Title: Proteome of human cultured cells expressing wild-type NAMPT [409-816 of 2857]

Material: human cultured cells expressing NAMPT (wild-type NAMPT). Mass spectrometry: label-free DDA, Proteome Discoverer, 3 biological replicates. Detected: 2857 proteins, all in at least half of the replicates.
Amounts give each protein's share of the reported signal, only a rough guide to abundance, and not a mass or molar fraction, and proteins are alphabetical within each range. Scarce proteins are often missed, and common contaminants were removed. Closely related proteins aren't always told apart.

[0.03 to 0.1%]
Gene	Protein id	Name
ALYREF	Q86V81	THO complex subunit 4
CBR1	P16152	Carbonyl reductase [NADPH] 1
COPB2	P35606	Coatomer subunit beta'
COX4I1	P13073	Cytochrome c oxidase subunit 4 isoform 1, mitochondrial
DDT	P30046	D-dopachrome decarboxylase
DHX30	Q7L2E3	ATP-dependent RNA helicase DHX30
DIS3	Q9Y2L1	Exosome complex exonuclease RRP44
DLAT	P10515	Dihydrolipoyllysine-residue acetyltransferase component of pyruvate dehydrogenase complex, mitochondrial
EIF3B	P55884	Eukaryotic translation initiation factor 3 subunit B
GARS1	P41250	Glycine--tRNA ligase
HMGB3	O15347	High mobility group protein B3
KHDRBS1	Q07666	KH domain-containing, RNA-binding, signal transduction-associated protein 1
MCM3	P25205	DNA replication licensing factor MCM3
MCM7	P33993	DNA replication licensing factor MCM7
MRPS27	Q92552	Small ribosomal subunit protein mS27
NAP1L4	Q99733	Nucleosome assembly protein 1-like 4
PDHB	P11177	Pyruvate dehydrogenase E1 component subunit beta, mitochondrial
PGM1	P36871	Phosphoglucomutase-1
PIGK	Q92643	GPI-anchor transamidase
PLEC	Q15149	Plectin
RNH1	P13489	Ribonuclease inhibitor
RPL36	Q9Y3U8	Large ribosomal subunit protein eL36
RPS21	P63220	Small ribosomal subunit protein eS21
SLC25A13	Q9UJS0	Electrogenic aspartate/glutamate antiporter SLC25A13, mitochondrial
STMN1	P16949	Stathmin
STT3A	P46977	Dolichyl-diphosphooligosaccharide--protein glycosyltransferase subunit STT3A
SUB1	P53999	Activated RNA polymerase II transcriptional coactivator p15
TLN1	Q9Y490	Talin-1
TOMM34	Q15785	Mitochondrial import receptor subunit TOM34
TOP1	P11387	DNA topoisomerase 1
TRMT10C	Q7L0Y3	tRNA methyltransferase 10 homolog C
UQCRFS1	P47985	Cytochrome b-c1 complex subunit Rieske, mitochondrial
VDAC3	Q9Y277	Non-selective voltage-gated ion channel VDAC3

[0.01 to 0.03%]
Symbol	Accession	Name
ABCB10	Q9NRK6	ATP-binding cassette sub-family B member 10, mitochondrial
ABCF2	Q9UG63	ATP-binding cassette sub-family F member 2
ACACA	Q13085	Acetyl-CoA carboxylase 1
ACAT2	Q9BWD1	Acetyl-CoA acetyltransferase, cytosolic
ACIN1	Q9UKV3	Apoptotic chromatin condensation inducer in the nucleus
ACTR1A	P61163	Alpha-centractin
ADH5	P11766	Alcohol dehydrogenase class-3
AGPS	O00116	Alkyldihydroxyacetonephosphate synthase, peroxisomal
AHNAK	Q09666	Neuroblast differentiation-associated protein AHNAK
AIMP1	Q12904	Aminoacyl tRNA synthase complex-interacting multifunctional protein 1
AK2	P54819	Adenylate kinase 2, mitochondrial
ALDH2	P05091	Aldehyde dehydrogenase, mitochondrial
ALDH7A1	P49419	Alpha-aminoadipic semialdehyde dehydrogenase
ALDH9A1	P49189	4-trimethylaminobutyraldehyde dehydrogenase
ALDOC	P09972	Fructose-bisphosphate aldolase C
ANP32B	Q92688	Acidic leucine-rich nuclear phosphoprotein 32 family member B
ANXA11	P50995	Annexin A11
ANXA7	P20073	Annexin A7
AP2B1	P63010	AP-2 complex subunit beta
AP3B1	O00203	AP-3 complex subunit beta-1
API5	Q9BZZ5	Apoptosis inhibitor 5
APMAP	Q9HDC9	Adipocyte plasma membrane-associated protein
APRT	P07741	Adenine phosphoribosyltransferase
ARCN1	P48444	Coatomer subunit delta
ARL6IP5	O75915	PRA1 family protein 3
ATP5F1D	P30049	ATP synthase F(1) complex subunit delta, mitochondrial
ATP5MG	O75964	ATP synthase F(0) complex subunit g, mitochondrial
ATP5PD	O75947	ATP synthase peripheral stalk subunit d, mitochondrial
ATP6V1A	P38606	V-type proton ATPase catalytic subunit A
BCS1L	Q9Y276	Mitochondrial chaperone BCS1
BSG	P35613	Basigin
BUB3	O43684	Mitotic checkpoint protein BUB3
CACYBP	Q9HB71	Calcyclin-binding protein
CALU	O43852	Calumenin
CAP1	Q01518	Adenylyl cyclase-associated protein 1
CAPRIN1	Q14444	Caprin-1
CAPZA1	P52907	F-actin-capping protein subunit alpha-1
CAST	P20810	Calpastatin
CBS	P35520	Cystathionine beta-synthase
CBX3	Q13185	Chromobox protein homolog 3
CCDC47	Q96A33	PAT complex subunit CCDC47
CDC37	Q16543	Hsp90 co-chaperone Cdc37
CDC5L	Q99459	Cell division cycle 5-like protein
CDIPT	O14735	CDP-diacylglycerol--inositol 3-phosphatidyltransferase
CDK1	P06493	Cyclin-dependent kinase 1
CHCHD3	Q9NX63	MICOS complex subunit MIC19
CHD4	Q14839	Chromodomain-helicase-DNA-binding protein 4
CKAP5	Q14008	Cytoskeleton-associated protein 5
CLPB	Q9H078	Mitochondrial disaggregase
CNN3	Q15417	Calponin-3
CNPY2	Q9Y2B0	Protein canopy homolog 2
COPB1	P53618	Coatomer subunit beta
COPG1	Q9Y678	Coatomer subunit gamma-1
COX5B	P10606	Cytochrome c oxidase subunit 5B, mitochondrial
CPOX	P36551	Oxygen-dependent coproporphyrinogen-III oxidase, mitochondrial
CSNK2A1	P68400	Casein kinase II subunit alpha
CSTB	P04080	Cystatin-B
CTPS1	P17812	CTP synthase 1
CTTN	Q14247	Src substrate cortactin
CUL4B	Q13620	Cullin-4B
CYB5R3	P00387	NADH-cytochrome b5 reductase 3
DARS2	Q6PI48	Aspartate--tRNA ligase, mitochondrial
DBN1	Q16643	Drebrin
DCTN1	Q14203	Dynactin subunit 1
DDOST	P39656	Dolichyl-diphosphooligosaccharide--protein glycosyltransferase 48 kDa subunit
DDX18	Q9NVP1	ATP-dependent RNA helicase DDX18
DDX19A	Q9NUU7	ATP-dependent RNA helicase DDX19A
DDX46	Q7L014	Probable ATP-dependent RNA helicase DDX46
DEK	P35659	Protein DEK
DKC1	O60832	H/ACA ribonucleoprotein complex subunit DKC1
DLST	P36957	Dihydrolipoyllysine-residue succinyltransferase component of 2-oxoglutarate dehydrogenase complex, mitochondrial
DNAAF5	Q86Y56	Dynein axonemal assembly factor 5
DNAJA1	P31689	DnaJ homolog subfamily A member 1
DNAJC3	Q13217	DnaJ homolog subfamily C member 3
DNM1L	O00429	Dynamin-1-like protein
DPYSL5	Q9BPU6	Dihydropyrimidinase-related protein 5
DRG2	P55039	Developmentally-regulated GTP-binding protein 2
EBNA1BP2	Q99848	Probable rRNA-processing protein EBP2
EEF1A2	Q05639	Elongation factor 1-alpha 2
EEF1B2	P24534	Elongation factor 1-beta
EIF2B1	Q14232	Translation initiation factor eIF2B subunit alpha
EIF2S1	P05198	Eukaryotic translation initiation factor 2 subunit 1
EIF2S2	P20042	Eukaryotic translation initiation factor 2 subunit 2
EIF2S3	P41091	Eukaryotic translation initiation factor 2 subunit 3
EIF3C	Q99613	Eukaryotic translation initiation factor 3 subunit C
EIF3D	O15371	Eukaryotic translation initiation factor 3 subunit D
EIF3E	P60228	Eukaryotic translation initiation factor 3 subunit E
EIF3F	O00303	Eukaryotic translation initiation factor 3 subunit F
EIF3H	O15372	Eukaryotic translation initiation factor 3 subunit H
EIF3I	Q13347	Eukaryotic translation initiation factor 3 subunit I
EIF4H	Q15056	Eukaryotic translation initiation factor 4H
EIF5B	O60841	Eukaryotic translation initiation factor 5B
ELOC	Q15369	Elongin-C
EMC1	Q8N766	ER membrane protein complex subunit 1
EMD	P50402	Emerin
EMG1	Q92979	Ribosomal RNA small subunit methyltransferase NEP1
EPB41L2	O43491	Band 4.1-like protein 2
ERLIN2	O94905	Erlin-2
ERP29	P30040	Endoplasmic reticulum resident protein 29
ERP44	Q9BS26	Endoplasmic reticulum resident protein 44
ESYT1	Q9BSJ8	Extended synaptotagmin-1
ETF1	P62495	Eukaryotic peptide chain release factor subunit 1
EWSR1	Q01844	RNA-binding protein EWS
FAM50A	Q14320	Protein FAM50A
FARSB	Q9NSD9	Phenylalanine--tRNA ligase beta subunit
FDPS	P14324	Farnesyl pyrophosphate synthase
FEN1	P39748	Flap endonuclease 1
FH	P07954	Fumarate hydratase, mitochondrial
FKBP10	Q96AY3	Peptidyl-prolyl cis-trans isomerase FKBP10
FKBP3	Q00688	Peptidyl-prolyl cis-trans isomerase FKBP3
FTSJ3	Q8IY81	pre-rRNA 2'-O-ribose RNA methyltransferase FTSJ3
G6PD	P11413	Glucose-6-phosphate 1-dehydrogenase
GATD3B	A0A0B4J2D5	Putative glutamine amidotransferase-like class 1 domain-containing protein 3B, mitochondrial
GDI1	P31150	Rab GDP dissociation inhibitor alpha
GFPT1	Q06210	Glutamine--fructose-6-phosphate aminotransferase [isomerizing] 1
GFPT2	O94808	Glutamine--fructose-6-phosphate aminotransferase [isomerizing] 2
GLO1	Q04760	Lactoylglutathione lyase
GLOD4	Q9HC38	Glyoxalase domain-containing protein 4
GLRX3	O76003	Glutaredoxin-3
GMPPB	Q9Y5P6	Mannose-1-phosphate guanylyltransferase catalytic subunit beta
GMPS	P49915	GMP synthase [glutamine-hydrolyzing]
GNB1	P62873	Guanine nucleotide-binding protein G(I)/G(S)/G(T) subunit beta-1
GNL3	Q9BVP2	Guanine nucleotide-binding protein-like 3
GOT1	P17174	Aspartate aminotransferase, cytoplasmic
GRPEL1	Q9HAV7	GrpE protein homolog 1, mitochondrial
GSPT1	P15170	Eukaryotic peptide chain release factor GTP-binding subunit ERF3A
GSTO1	P78417	Glutathione S-transferase omega-1
GTPBP4	Q9BZE4	GTP-binding protein 4
H1-10	Q92522	Histone H1.10
HACD3	Q9P035	Very-long-chain (3R)-3-hydroxyacyl-CoA dehydratase 3
HADH	Q16836	Hydroxyacyl-coenzyme A dehydrogenase, mitochondrial
HARS1	P12081	Histidine--tRNA ligase, cytoplasmic
HCFC1	P51610	Host cell factor 1
HDAC2	Q92769	Histone deacetylase 2
HDGF	P51858	Hepatoma-derived growth factor
HDLBP	Q00341	Vigilin
HEATR1	Q9H583	HEAT repeat-containing protein 1
HEXB	P07686	Beta-hexosaminidase subunit beta
HM13	Q8TCT9	Signal peptide peptidase
HMGB2	P26583	High mobility group protein B2
HMOX2	P30519	Heme oxygenase 2
HNRNPA0	Q13151	Heterogeneous nuclear ribonucleoprotein A0
HNRNPAB	Q99729	Heterogeneous nuclear ribonucleoprotein A/B
HNRNPDL	O14979	Heterogeneous nuclear ribonucleoprotein D-like
HNRNPF	P52597	Heterogeneous nuclear ribonucleoprotein F
HNRNPUL2	Q1KMD3	Heterogeneous nuclear ribonucleoprotein U-like protein 2
HP1BP3	Q5SSJ5	Heterochromatin protein 1-binding protein 3
HSD17B11	Q8NBQ5	Estradiol 17-beta-dehydrogenase 11
HSD17B12	Q53GQ0	Very-long-chain 3-oxoacyl-CoA reductase
HSPA4L	O95757	Heat shock 70 kDa protein 4L
HSPB1	P04792	Heat shock protein beta-1
IARS2	Q9NSE4	Isoleucine--tRNA ligase, mitochondrial
IDH3A	P50213	Isocitrate dehydrogenase [NAD] subunit alpha, mitochondrial
IDH3B	O43837	Isocitrate dehydrogenase [NAD] subunit beta, mitochondrial
IGF2BP3	O00425	Insulin-like growth factor 2 mRNA-binding protein 3
IPO5	O00410	Importin-5
IPO7	O95373	Importin-7
KARS1	Q15046	Lysine--tRNA ligase
KCTD12	Q96CX2	BTB/POZ domain-containing protein KCTD12
KIF5B	P33176	Kinesin-1 heavy chain
KTN1	Q86UP2	Kinectin
LAP3	P28838	Cytosol aminopeptidase
LARS1	Q9P2J5	Leucine--tRNA ligase, cytoplasmic
LBR	Q14739	Delta(14)-sterol reductase LBR
LETM1	O95202	Mitochondrial proton/calcium exchanger protein
LMAN1	P49257	Protein ERGIC-53
LMAN2	Q12907	Vesicular integral-membrane protein VIP36
LONP1	P36776	Lon protease homolog, mitochondrial
LRRC47	Q8N1G4	Leucine-rich repeat-containing protein 47
LRRC59	Q96AG4	Leucine-rich repeat-containing protein 59
LTA4H	P09960	Leukotriene A-4 hydrolase
MAGOH	P61326	Protein mago nashi homolog
MARS1	P56192	Methionine--tRNA ligase, cytoplasmic
MAT2A	P31153	S-adenosylmethionine synthase isoform type-2
MCM5	P33992	DNA replication licensing factor MCM5
MDC1	Q14676	Mediator of DNA damage checkpoint protein 1
MED16	Q9Y2X0	Mediator of RNA polymerase II transcription subunit 16
MLEC	Q14165	Malectin
MOGS	Q13724	Mannosyl-oligosaccharide glucosidase
MRPL15	Q9P015	Large ribosomal subunit protein uL15m
MRTO4	Q9UKD2	mRNA turnover protein 4 homolog
MSH2	P43246	DNA mismatch repair protein Msh2
MT-CO2	P00403	Cytochrome c oxidase subunit 2
MTX1	Q13505	Metaxin-1
MYDGF	Q969H8	Myeloid-derived growth factor
MYL12B	O14950	Myosin regulatory light chain 12B
NAA10	P41227	N-alpha-acetyltransferase 10
NAA15	Q9BXJ9	N-alpha-acetyltransferase 15, NatA auxiliary subunit
NACA	Q13765	Nascent polypeptide-associated complex subunit alpha
NAP1L1	P55209	Nucleosome assembly protein 1-like 1
NCLN	Q969V3	BOS complex subunit NCLN
NDUFS1	P28331	NADH-ubiquinone oxidoreductase 75 kDa subunit, mitochondrial
NIPSNAP2	O75323	Protein NipSnap homolog 2
NKRF	O15226	NF-kappa-B-repressing factor
NOMO2	Q5JPE7	BOS complex subunit NOMO2
NOP16	Q9Y3C1	Nucleolar protein 16
NOP53	Q9NZM5	Ribosome biogenesis protein NOP53
NOP58	Q9Y2X3	Nucleolar protein 58
NPEPPS	P55786	Puromycin-sensitive aminopeptidase
NSF	P46459	Vesicle-fusing ATPase
NSUN2	Q08J23	RNA cytosine C(5)-methyltransferase NSUN2
NUCKS1	Q9H1E3	Nuclear ubiquitous casein and cyclin-dependent kinase substrate 1
NUDT21	O43809	Cleavage and polyadenylation specificity factor subunit 5
NUP155	O75694	Nuclear pore complex protein Nup155
NUP205	Q92621	Nuclear pore complex protein Nup205
NUP210	Q8TEM1	Nuclear pore membrane glycoprotein 210
NUP214	P35658	Nuclear pore complex protein Nup214
OAT	P04181	Ornithine aminotransferase, mitochondrial
OLA1	Q9NTK5	Obg-like ATPase 1
PABPC4	Q13310	Polyadenylate-binding protein 4
PAFAH1B1	P43034	Platelet-activating factor acetylhydrolase IB subunit beta
PCMT1	P22061	Protein-L-isoaspartate(D-aspartate) O-methyltransferase
PDCD11	Q14690	Protein RRP5 homolog
PES1	O00541	Pescadillo homolog
PFAS	O15067	Phosphoribosylformylglycinamidine synthase
PGAM5	Q96HS1	Serine/threonine-protein phosphatase PGAM5, mitochondrial
PGM2	Q96G03	Phosphopentomutase
PGRMC1	O00264	Membrane-associated progesterone receptor component 1
PIN4	Q9Y237	Peptidyl-prolyl cis-trans isomerase NIMA-interacting 4
PITPNB	P48739	Phosphatidylinositol transfer protein beta isoform
PMPCA	Q10713	Mitochondrial-processing peptidase subunit alpha
PNN	Q9H307	Pinin
PNP	P00491	Purine nucleoside phosphorylase
PNPT1	Q8TCS8	Polyribonucleotide nucleotidyltransferase 1, mitochondrial
POR	P16435	NADPH--cytochrome P450 reductase
PPA1	Q15181	Inorganic pyrophosphatase
PPIF	P30405	Peptidyl-prolyl cis-trans isomerase F, mitochondrial
PPM1G	O15355	Protein phosphatase 1G
PRDX5	P30044	Peroxiredoxin-5, mitochondrial
PRKCI	P41743	Protein kinase C iota type
PRMT1	Q99873	Protein arginine N-methyltransferase 1
PRMT5	O14744	Protein arginine N-methyltransferase 5
PSAT1	Q9Y617	Phosphoserine aminotransferase
PSIP1	O75475	PC4 and SFRS1-interacting protein
PSMA2	P25787	Proteasome subunit alpha type-2
PSMA3	P25788	Proteasome subunit alpha type-3
PSMA4	P25789	Proteasome subunit alpha type-4
PSMA6	P60900	Proteasome subunit alpha type-6
PSMB2	P49721	Proteasome subunit beta type-2
PSMB4	P28070	Proteasome subunit beta type-4
PSMB5	P28074	Proteasome subunit beta type-5
PSMB6	P28072	Proteasome subunit beta type-6
PSMB7	Q99436	Proteasome subunit beta type-7
PSMC1	P62191	26S proteasome regulatory subunit 4
PSMC3	P17980	26S proteasome regulatory subunit 6A
PSMC4	P43686	26S proteasome regulatory subunit 6B
PSMC5	P62195	26S proteasome regulatory subunit 8
PSMC6	P62333	26S proteasome regulatory subunit 10B
PSMD11	O00231	26S proteasome non-ATPase regulatory subunit 11
PSMD12	O00232	26S proteasome non-ATPase regulatory subunit 12
PSMD13	Q9UNM6	26S proteasome non-ATPase regulatory subunit 13
PSMD14	O00487	26S proteasome non-ATPase regulatory subunit 14
PSMD6	Q15008	26S proteasome non-ATPase regulatory subunit 6
PSMD8	P48556	26S proteasome non-ATPase regulatory subunit 8
PSME3	P61289	Proteasome activator complex subunit 3
PSPC1	Q8WXF1	Paraspeckle component 1
PTGES3	Q15185	Prostaglandin E synthase 3
PTPN1	P18031	Tyrosine-protein phosphatase non-receptor type 1
PYCR1	P32322	Pyrroline-5-carboxylate reductase 1, mitochondrial
PYCR2	Q96C36	Pyrroline-5-carboxylate reductase 2
PYGL	P06737	Glycogen phosphorylase, liver form
RAB1B	Q9H0U4	Ras-related protein Rab-1B
RAB2A	P61019	Ras-related protein Rab-2A
RAB5C	P51148	Ras-related protein Rab-5C
RAB6A	P20340	Ras-related protein Rab-6A
RAD23B	P54727	UV excision repair protein RAD23 homolog B
RAD50	Q92878	DNA repair protein RAD50
RALY	Q9UKM9	RNA-binding protein Raly
RANBP2	P49792	E3 SUMO-protein ligase RanBP2
RAP1B	P61224	Ras-related protein Rap-1b
RBM12	Q9NTZ6	RNA-binding protein 12
RBM25	P49756	RNA-binding protein 25
RBM26	Q5T8P6	RNA-binding protein 26
RBM39	Q14498	RNA-binding protein 39
RBM8A	Q9Y5S9	RNA-binding protein 8A
RCN1	Q15293	Reticulocalbin-1
RECQL	P46063	ATP-dependent DNA helicase Q1
REEP5	Q00765	Receptor expression-enhancing protein 5
RFC2	P35250	Replication factor C subunit 2
RFC5	P40937	Replication factor C subunit 5
RPA1	P27694	Replication protein A 70 kDa DNA-binding subunit
RPL29	P47914	Large ribosomal subunit protein eL29
RPL36A	P83881	Large ribosomal subunit protein eL42
RPL38	P63173	Large ribosomal subunit protein eL38
RPS15	P62841	Small ribosomal subunit protein uS19
RPS17	P08708	Small ribosomal subunit protein eS17
RPS24	P62847	Small ribosomal subunit protein eS24
RPS27	P42677	Small ribosomal subunit protein eS27
RPS28	P62857	Small ribosomal subunit protein eS28
RPS5	P46782	Small ribosomal subunit protein uS7
RRBP1	Q9P2E9	Ribosome-binding protein 1
RRP1B	Q14684	Ribosomal RNA processing protein 1 homolog B
RTN3	O95197	Reticulon-3
SACM1L	Q9NTJ5	Phosphatidylinositol-3-phosphatase SAC1
SAFB	Q15424	Scaffold attachment factor B1
SAFB2	Q14151	Scaffold attachment factor B2
SAMM50	Q9Y512	Sorting and assembly machinery component 50 homolog
SAR1A	Q9NR31	Small COPII coat GTPase SAR1A
SARNP	P82979	SAP domain-containing ribonucleoprotein
SCP2	P22307	Sterol carrier protein 2
SDF2L1	Q9HCN8	Stromal cell-derived factor 2-like protein 1
SEC22B	O75396	Vesicle-trafficking protein SEC22b
SEC61B	P60468	Protein transport protein Sec61 subunit beta
SEC63	Q9UGP8	Translocation protein SEC63 homolog
SERPINH1	P50454	Serpin H1
SHPK	Q9UHJ6	Sedoheptulokinase
SLC25A11	Q02978	Mitochondrial 2-oxoglutarate/malate carrier protein
SLC25A24	Q6NUK1	Mitochondrial adenyl nucleotide antiporter SLC25A24
SLC25A4	P12235	ADP/ATP translocase 1
SLMAP	Q14BN4	Sarcolemmal membrane-associated protein
SMC1A	Q14683	Structural maintenance of chromosomes protein 1A
SMC2	O95347	Structural maintenance of chromosomes protein 2
SMC3	Q9UQE7	Structural maintenance of chromosomes protein 3
SMC4	Q9NTJ3	Structural maintenance of chromosomes protein 4
SMU1	Q2TAY7	WD40 repeat-containing protein SMU1
SNRPA	P09012	U1 small nuclear ribonucleoprotein A
SNRPA1	P09661	U2 small nuclear ribonucleoprotein A'
SNRPB	P14678	Small nuclear ribonucleoprotein-associated proteins B and B'
SNRPD1	P62314	Small nuclear ribonucleoprotein Sm D1
SNRPG	P62308	Small nuclear ribonucleoprotein G
SNU13	P55769	NHP2-like protein 1
SOD1	P00441	Superoxide dismutase [Cu-Zn]
SPCS2	Q15005	Signal peptidase complex subunit 2
SPCS3	P61009	Signal peptidase complex subunit 3
SPTAN1	Q13813	Spectrin alpha chain, non-erythrocytic 1
SPTBN1	Q01082	Spectrin beta chain, non-erythrocytic 1
SRM	P19623	Spermidine synthase
SRP68	Q9UHB9	Signal recognition particle subunit SRP68
SRPRB	Q9Y5M8	Signal recognition particle receptor subunit beta
SRRM1	Q8IYB3	Serine/arginine repetitive matrix protein 1
SRRT	Q9BXP5	Serrate RNA effector molecule homolog
SRSF3	P84103	Serine/arginine-rich splicing factor 3
SRSF5	Q13243	Serine/arginine-rich splicing factor 5
SRSF9	Q13242	Serine/arginine-rich splicing factor 9
SSR1	P43307	Translocon-associated protein subunit alpha
SSR4	P51571	Translocon-associated protein subunit delta
SUCLG2	Q96I99	Succinate--CoA ligase [GDP-forming] subunit beta, mitochondrial
SUMO2	P61956	Small ubiquitin-related modifier 2
SYNCRIP	O60506	Heterogeneous nuclear ribonucleoprotein Q
TBCA	O75347	Tubulin-specific chaperone A
TCOF1	Q13428	Treacle protein
TECR	Q9NZ01	Very-long-chain enoyl-CoA reductase
TFRC	P02786	Transferrin receptor protein 1
TIMM44	O43615	Mitochondrial import inner membrane translocase subunit TIM44
TMED10	P49755	Transmembrane emp24 domain-containing protein 10
TMED2	Q15363	Transmembrane emp24 domain-containing protein 2
TMEM205	Q6UW68	Transmembrane protein 205
TMX1	Q9H3N1	Thioredoxin-related transmembrane protein 1
TOMM70	O94826	Mitochondrial import receptor subunit TOM70
TPM3	P06753	Tropomyosin alpha-3 chain
TPM4	P67936	Tropomyosin alpha-4 chain
TRA2A	Q13595	Transformer-2 protein homolog alpha
TRA2B	P62995	Transformer-2 protein homolog beta
TSFM	P43897	Elongation factor Ts, mitochondrial
TTLL12	Q14166	Tubulin--tyrosine ligase-like protein 12
TUBA4A	P68366	Tubulin alpha-4A chain
TUBB2A	Q13885	Tubulin beta-2A chain
TUBB6	Q9BUF5	Tubulin beta-6 chain
TXNDC5	Q8NBS9	Thioredoxin domain-containing protein 5
U2AF2	P26368	Splicing factor U2AF 65 kDa subunit
UBA2	Q9UBT2	SUMO-activating enzyme subunit 2
UBE2L3	P68036	Ubiquitin-conjugating enzyme E2 L3
UBE2V1	Q13404	Ubiquitin-conjugating enzyme E2 variant 1
UFL1	O94874	E3 UFM1-protein ligase 1
UGGT1	Q9NYU2	UDP-glucose:glycoprotein glucosyltransferase 1
UPF1	Q92900	Regulator of nonsense transcripts 1
USO1	O60763	General vesicular transport factor p115
VAPB	O95292	Vesicle-associated membrane protein-associated protein B/C
VPS35	Q96QK1	Vacuolar protein sorting-associated protein 35
VRK1	Q99986	Serine/threonine-protein kinase VRK1
WDHD1	O75717	WD repeat and HMG-box DNA-binding protein 1
WDR12	Q9GZL7	Ribosome biogenesis protein WDR12
XRN2	Q9H0D6	5'-3' exoribonuclease 2
YWHAG	P61981	14-3-3 protein gamma
YWHAQ	P27348	14-3-3 protein theta